Title: SRSF4 – Serine and arginine rich splicing factor 4 in Sus scrofa

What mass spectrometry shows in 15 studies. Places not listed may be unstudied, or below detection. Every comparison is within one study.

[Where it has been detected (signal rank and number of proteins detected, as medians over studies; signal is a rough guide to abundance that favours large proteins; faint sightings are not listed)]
pancreas	rank 180 of 6000 (1 study)
pituitary gland	rank 350 of 6400 (1 study)
distal colon	rank 390 of 3200 (1 study)
cecum	rank 420 of 3500 (1 study)
longissimus dorsi muscle	rank 580 of 5100 (1 study)
proximal colon	rank 690 of 3500 (1 study)
duodenum	rank 840 of 3500 (1 study)
caudate nucleus	rank 1100 of 5100 (1 study)
left ventricle	rank 1200 of 5000 (1 study)
peripheral blood mononuclear cells	rank 880 of 2800 (1 study)
left atrium	rank 1300 of 5200 (1 study)
stomach fundus	rank 880 of 2400 (1 study)
right ventricle	rank 1300 of 5000 (1 study)
right atrium	rank 1300 of 5200 (1 study)
sperm	rank 760 of 1700 (1 study)
stomach pylorus	rank 1000 of 3000 (1 study)
liver	rank 1500 of 5600 (1 study)
granulosa cells	rank 1400 of 4300 (1 study)
endometrium	rank 1800 of 5100 (1 study)
sperm	rank 1100 of 1800 (1 study)
ileum	rank 1500 of 3300 (1 study)
anterior pituitary cells	rank 2600 of 6400 (1 study)
lung	rank 2400 of 4600 (1 study)
kidney	rank 2200 of 3300 (1 study)

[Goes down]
6 months vs 0 months old, large-body Lijiang pigs [longissimus dorsi muscle of large-body Lijiang pigs]: 2.6× (n=3)
6 months vs 0 months old, small-body Lijiang pigs [longissimus dorsi muscle of small-body Lijiang pigs]: 1.8× (n=3)